Title: Arabidopsis thaliana TFIIS – Transcription elongation factor TFIIS

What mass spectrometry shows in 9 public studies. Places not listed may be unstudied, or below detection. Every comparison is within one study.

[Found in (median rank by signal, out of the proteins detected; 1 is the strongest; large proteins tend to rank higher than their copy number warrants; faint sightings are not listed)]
* cultured cells — #2200 of 5100 (2 studies)
* whole plant — #3300 of 8500 (2 studies, 2200 to 4300)
* mature pollen — #2400 of 3700 (1 study)
* seed — #3800 of 7800 (1 study)

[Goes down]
* 8-day-old dark-grown seedlings of Arabidopsis thaliana | lon1-1 mutant vs wild type Col-0 | 1.8x (n=3)
* Arabidopsis thaliana plants | nitrogen starvation vs control with nitrogen, in atg5 knockout | 2.7x (n=4)
* Arabidopsis thaliana plants | nitrogen starvation vs control with nitrogen, in atg7 knockout | 4.6x (n=4)
* Arabidopsis thaliana plants | nitrogen starvation vs control with nitrogen, in atg8 nine-gene mutant | 4.2x (n=4)

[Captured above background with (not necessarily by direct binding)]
* streptavidin pull-downs from biotin-treated 7-day-old Arabidopsis thaliana seedlings | GBPL3-TurboID-3HA pull-down vs wild-type control pull-down | 3.1x (n=2)
* streptavidin pull-downs from 10-day-old Arabidopsis thaliana seedlings | ACINUS-TurboID vs TurboID-YFP control | 3.3x (n=3)